== Oryza sativa NMCP1B Nuclear matrix constituent protein 1b ==

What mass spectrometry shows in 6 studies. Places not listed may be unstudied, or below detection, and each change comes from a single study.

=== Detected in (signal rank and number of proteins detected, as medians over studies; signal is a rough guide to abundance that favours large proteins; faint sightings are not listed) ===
leaf  rank 1400 of 6200 (5 studies, 980 to 4100)
shoot  rank 1300 of 4300 (1 study)
shoot (Oryza sativa with Rhizoctonia solani)  rank 1400 of 4300 (1 study)
seed  rank 3300 of 6000 (1 study)